# PA0859 DSBA-like thioredoxin domain-containing protein, Pseudomonas aeruginosa

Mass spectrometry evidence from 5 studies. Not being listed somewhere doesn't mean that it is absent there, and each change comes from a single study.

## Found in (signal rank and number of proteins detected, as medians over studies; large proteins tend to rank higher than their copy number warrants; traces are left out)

  cultured cells | no. 2400 of 3800 (4 studies, 1600 to 2600)

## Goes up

  Pseudomonas aeruginosa cultured in LB medium to early stationary phase | oxaborole-resistant mutant 5 vs wild type | 3.5x (n=4)
  Pseudomonas aeruginosa cultured in LB medium to early stationary phase | oxaborole-resistant mutant 10 vs wild type | 1.8x (n=4)
  Pseudomonas aeruginosa cultured in LB medium to early stationary phase | oxaborole-resistant mutant 11 vs wild type | 2.5x (n=4)

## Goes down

  Pseudomonas aeruginosa clinical isolate LESB58 grown in cation-adjusted Mueller-Hinton broth | piperacillin (4 h) vs untreated 4 h control | 1.6x (n=4)